Title: Slc2a3 (Solute carrier family 2, facilitated glucose transporter member 3), Rattus norvegicus

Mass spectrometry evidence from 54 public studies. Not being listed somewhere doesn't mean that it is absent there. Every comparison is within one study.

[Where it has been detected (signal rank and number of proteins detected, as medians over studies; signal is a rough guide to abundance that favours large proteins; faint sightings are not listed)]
* spermatocytes [#31 of 4300 (1 study)]
* spermatids [#35 of 4200 (1 study)]
* testis [#66 of 3000 (4 studies, 36 to 87)]
* cultured neuronal cells [#240 of 6300 (1 study)]
* heart primordium [#350 of 7200 (1 study)]
* blood [#240 of 1400 (1 study)]
* Sertoli cells [#430 of 4400 (1 study)]
* cerebral cortex [#450 of 3900 (1 study)]
* hippocampus [#680 of 4200 (10 studies, middle half 500 to 1100)]
* nucleus accumbens [#860 of 5900 (2 studies, 710 to 1000)]
* brain [#690 of 3300 (8 studies, middle half 520 to 780)]
* spinal dorsal horn [#510 of 1700 (1 study)]
* frontal cortex [#980 of 5800 (2 studies, 800 to 1200)]
* lateral septum [#840 of 3800 (1 study)]
* cerebellum molecular layer [#1000 of 5100 (1 study)]
* neocortex [#870 of 3300 (1 study)]
* spinal cord [#1200 of 5500 (4 studies, 830 to 3800)]
* medial amygdala [#1100 of 4500 (1 study)]
* cerebellar white matter [#1200 of 4900 (1 study)]
* neurointermediate lobe of pituitary [#1500 of 7000 (1 study)]
* medial prefrontal cortex [#1400 of 4500 (1 study)]
* spleen [#1100 of 2600 (1 study)]
* PC12 cells [#1300 of 3600 (1 study)]
* cortical neurons [#1600 of 4700 (1 study)]
* urine [#1200 of 1900 (1 study)]
* primitive heart tube [#2500 of 7100 (1 study)]
* cardiac fibroblasts [#1900 of 2800 (1 study)]
* bone marrow mesenchymal stromal cells [#3700 of 7300 (1 study)]
* heart [#4600 of 6700 (1 study)]

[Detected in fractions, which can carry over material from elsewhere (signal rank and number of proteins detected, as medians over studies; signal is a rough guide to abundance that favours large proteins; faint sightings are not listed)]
* cortical neurons, cell surface [#48 of 830 (1 study)]
* PC12 cells, culture medium [#260 of 1600 (2 studies, 180 to 340)]
* brain, synaptic vesicles [#340 of 2300 (2 studies, 190 to 480)]
* frontal cortex, synaptosomes [#710 of 6700 (1 study)]
* cultured neuronal cells, culture medium [#480 of 2900 (1 study)]
* spermatids, manchette [#400 of 1700 (1 study)]
* cultured neurons, membranes [#480 of 2300 (1 study)]
* L6 myoblasts, membranes [#840 of 6200 (1 study)]
* hippocampus, synaptoneurosomes [#670 of 3800 (1 study)]
* prefrontal cortex, synaptosomes [#510 of 1800 (1 study)]
* hippocampus, synaptosomes [#560 of 2100 (1 study)]

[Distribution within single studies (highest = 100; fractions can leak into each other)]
* testis 100, brain 15, spleen 3, lung 1
* testis 100, lung 1
* angiotumoroids 100, microvascular fragment spheroids 55, tumor cell spheroids 18

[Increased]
* angiotumoroids of primary rat breast tumor cells co-cultured with adipose-derived microvascular fragments in low-attachment culture vs spheroids of primary rat breast tumor cells grown in low-attachment culture; angiotumoroid (tumor cells plus microvascular fragments) vs tumor cell spheroid: 5.4-fold (n=4)
* angiotumoroids of primary rat breast tumor cells co-cultured with adipose-derived microvascular fragments in low-attachment culture vs spheroids of rat adipose-derived microvascular fragments grown in low-attachment culture; angiotumoroid (tumor cells plus microvascular fragments) vs microvascular fragment spheroid: 1.8-fold (n=4)
* lung tissue of rats; 3 h after oleic acid vs before treatment: 3.7-fold (n=3)

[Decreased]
* membrane-enriched fraction of rat L6 myoblast cell line differentiated into myotubes; 7-day myotubes vs undifferentiated myoblasts: 1.8-fold (n=3)

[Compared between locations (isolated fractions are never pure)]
* Rattus norvegicus brain; synaptic vesicle fraction vs synaptosome fraction: 2.2-fold higher (n=3)
* Rattus norvegicus; brain vs liver: quantified only in brain (n=3)
* Rattus norvegicus; cardiac fibroblasts vs cardiomyocytes: 2.6-fold higher (n=3)
* Rattus norvegicus; liver vs brain: quantified only in brain (n=8, technical repeats)
* Rattus norvegicus; testis vs liver, both fresh frozen: quantified only in testis frozen (n=4)